**Cavia porcellus MAP2K4 – Protein kinase domain-containing protein**

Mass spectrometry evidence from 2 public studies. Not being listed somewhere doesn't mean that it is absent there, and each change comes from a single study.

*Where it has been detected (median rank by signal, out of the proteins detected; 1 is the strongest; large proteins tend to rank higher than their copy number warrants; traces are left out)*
retina [rank 1800 of 6600 (1 study)]
choroid [rank 1900 of 6700 (1 study)]
sclera [rank 2700 of 6100 (1 study)]

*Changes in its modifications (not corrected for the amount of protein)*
S64 phosphorylation (XP_013004135.1): left ventricle free wall of guinea pig hearts; aortic constriction plus isoproterenol heart failure vs sham control: 1.8x higher (n=4)
S64 phosphorylation (XP_013004135.1): left ventricle free wall of guinea pig hearts; SB p38 inhibitor treatment vs no inhibitor, both in aortic constriction plus isoproterenol heart failure: 2x lower (n=4)